DEPDC1 – DEP domain-containing protein 1A in Homo sapiens [Q5TB30]

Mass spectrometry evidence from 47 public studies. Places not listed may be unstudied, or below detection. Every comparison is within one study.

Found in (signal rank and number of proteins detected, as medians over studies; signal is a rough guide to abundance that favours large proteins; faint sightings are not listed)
* hippocampus — no. 1400 of 4200 (1 study)
* SU.86.86 cells — no. 4000 of 7900 (1 study)
* MDA-MB-231 cells — no. 4600 of 9400 (1 study)
* KYSE-270 cells — no. 4600 of 8300 (1 study)
* kidney cortex — no. 4000 of 6200 (1 study)
* D283 Med cells — no. 5400 of 9600 (1 study)
* 1321N1 cells — no. 5800 of 11000 (1 study)
* HEK293T cells — no. 5300 of 8500 (3 studies, 2300 to 5800)
* SEM cells — no. 5200 of 8100 (1 study)
* cancer cell lines — no. 5000 of 7300 (1 study)
* T-ALL cells — no. 5000 of 7500 (1 study)
* HAP1 cells — no. 5400 of 8300 (2 studies, 4500 to 6300)
* COR-L24 cells — no. 5600 of 8500 (1 study)
* HEK293 cells — no. 5500 of 8200 (4 studies, 170 to 7500)
* SK-MEL-28 cells — no. 7100 of 11000 (1 study)

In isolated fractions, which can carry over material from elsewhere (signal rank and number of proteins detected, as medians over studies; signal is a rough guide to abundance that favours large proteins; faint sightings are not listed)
* SU-DHL-5 cells, chromatin — no. 980 of 3400 (1 study)

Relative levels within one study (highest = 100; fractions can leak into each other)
* RPMI-8402 cells 100, HPB-ALL cells 90, CCRF-CEM cells 88, MOLT-17 cells 87, down to Jurkat cells 20

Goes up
* chronic heat stress 39 °C for 1 day vs 37 °C, wild type, in human HEK293T cells: 5-fold (n=3)
* chronic heat stress 39 °C for 4 days vs 37 °C, wild type, in human HEK293T cells: 3-fold (n=3)
* chronic heat stress 39 °C for 1 day vs 37 °C, Hsp90α knockout, in human HEK293T cells: 2.8-fold (n=3)
* chronic heat stress 39 °C for 4 days vs 37 °C, Hsp90α knockout, in human HEK293T cells: 1.8-fold (n=3); this study has 2 more such comparisons
* 8 uM Bortezomib (4 h) vs untreated, proliferative cells, in human IMR90 lung fibroblasts: 1.8-fold (n=4)
* squamous cell carcinoma vs adenocarcinoma, in early-stage non-small cell lung cancer tumours: 1.5-fold (n=32)
* large cell carcinoma vs adenocarcinoma, in early-stage non-small cell lung cancer tumours: 1.3-fold (n=22)
* large cell neuroendocrine carcinoma vs adenocarcinoma, in early-stage non-small cell lung cancer tumours: 2.2-fold (n=10)
* talazoparib (50 nM, 48 h) vs DMSO, in human MEL202 uveal melanoma cells with SF3B1 R625G mutation: 1.8-fold (n=3)
* JNJ-64619178 plus indisulam (96 h) vs DMSO, in human PSN1 pancreatic cancer cells: 1.7-fold (n=8)
* 20 nm ammonium gold nanoparticles (15 µg/mL, 24 h) vs untreated, in undifferentiated human THP-1 monocytic cells: 2-fold (n=3)
* temozolomide for 6 days vs untreated, in human U251 glioblastoma cells under continuous temozolomide treatment: 2.1-fold (n=5)

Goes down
* gefitinib (48 h) vs untreated, both with control siRNA, in human A431 epidermoid carcinoma cells: 1.8-fold (n=3)
* menadione vs untreated, in human DU145 prostate cancer cells: 1.9-fold (n=4)
* gefitinib-resistant HCC827/GR vs parental HCC827, in human HCC827 lung adenocarcinoma cells: quantified only in HCC827 parental (n=3)
* CB039 (24 h) vs DMSO, in human HCT-116 colon cancer cells: 1.5-fold (n=4)
* auxin-induced UPF1 depletion (15 h) vs DMSO, in human HCT116 cells with auxin-inducible degron-tagged UPF1: 1.9-fold (n=5)
* auxin-induced UPF1 depletion (18 h) vs DMSO, in human HCT116 cells with auxin-inducible degron-tagged UPF1: 2.3-fold (n=5)
* auxin-induced UPF1 depletion (24 h) vs DMSO, in human HCT116 cells with auxin-inducible degron-tagged UPF1: 2.7-fold (n=4)
* day 2 vs day 0 of neuronal differentiation, in H9 human embryonic stem cells differentiating into induced neurons by NGN2 induction: 1.5-fold (n=2)
* day 4 vs day 0 of neuronal differentiation, in H9 human embryonic stem cells differentiating into induced neurons by NGN2 induction: 2.8-fold (n=2)
* day 6 vs day 0 of neuronal differentiation, in H9 human embryonic stem cells differentiating into induced neurons by NGN2 induction: 2.8-fold (n=2)
* day 8 vs day 0 of neuronal differentiation, in H9 human embryonic stem cells differentiating into induced neurons by NGN2 induction: 4.5-fold (n=2); this study has 2 more such comparisons
* day 3 of neuronal differentiation vs undifferentiated iPSCs, in human KOLF2.1J iPSCs differentiated into neurons in culture: 2.3-fold (n=5)
* ATP6V1E1 knockdown vs non-targeting control, in lysosomes isolated by Lyso-IP from human K562 CRISPRi cells (total lysosomal extract): 2.1-fold (n=3)
* IFN-γ (24 h) vs no IFN-γ, both with PTP4A1 siRNA, in human NCI-H1944 lung adenocarcinoma cells: 1.8-fold (n=3)
* IFN-γ (48 h) vs no IFN-γ, both with PTP4A1 siRNA, in human NCI-H1944 lung adenocarcinoma cells: 1.9-fold (n=3)
* compound T (48 h) vs DMSO, in human NCI-H660 cells: 1.8-fold (n=3)
* PRLX-93936 (500 nM, 6 h) vs DMSO, in human PANC-1 pancreatic cancer cells: 1.9-fold (n=2)
* RMC-7977 (24 h) vs DMSO, in human PANC-1 pancreatic cancer cells: 2-fold (n=3)
* RMC-7977 (168 h) vs DMSO, in human PANC-1 pancreatic cancer cells: 1.8-fold (n=3)
* 5 uM brequinar (7 days) vs DMSO, in human PaTu-8902 pancreatic cancer cells: 2.2-fold (n=3)

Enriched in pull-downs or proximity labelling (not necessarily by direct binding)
* miniTurbo-NEDD4-1 proximity labeling vs miniTurbo alone, in streptavidin pull-downs of biotinylated proteins from human T-REx Flp-In HEK293 cells expressing Flag-miniTurbo: 25-fold (n=2)
* TurboID-TRIM52 pull-down vs TurboID-EGFP pull-down, both with epoxomicin, in streptavidin pull-downs of biotinylated proteins from human RKO cells expressing TurboID-TRIM52 vs streptavidin pull-downs of biotinylated proteins from human RKO cells expressing TurboID-EGFP: 12-fold (n=3)

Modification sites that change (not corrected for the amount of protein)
* S110 phosphorylation (Q5TB30): vvDD-IL2 vaccinia virus infection vs mock, in human PANC-1 pancreatic carcinoma cells: 1.5-fold lower (n=4)
* S110 phosphorylation (Q5TB30): copanlisib plus subasumstat (24 h) vs vehicle control (24 h), in human pancreatic ductal adenocarcinoma cells: 1.5-fold lower (n=3)
* S110 phosphorylation (Q5TB30): DYRK1A(WT)-SFB overexpression vs parental, in human RPE-1 retinal pigment epithelial cells: 3.4-fold lower (n=4)
* S110 phosphorylation (Q5TB30): kinase-dead DYRK1A(K188R)-SFB vs wild-type DYRK1A-SFB overexpression, in human RPE-1 retinal pigment epithelial cells: 3-fold higher (n=4)
* S391 phosphorylation (Q5TB30): 10% serum (10 min) vs untreated, in human DLD-1 cells: 3.8-fold higher (n=4)
* S471 phosphorylation (Q5TB30): 8 days vs 0 min of differentiation, in human pluripotent stem cells differentiating into cerebral organoids: 1.8-fold lower (n=4)
* S523 phosphorylation (Q5TB30): glucagon vs vehicle, in human hepatocellular carcinoma cells, phosphopeptide-enriched: 10-fold higher (n=4)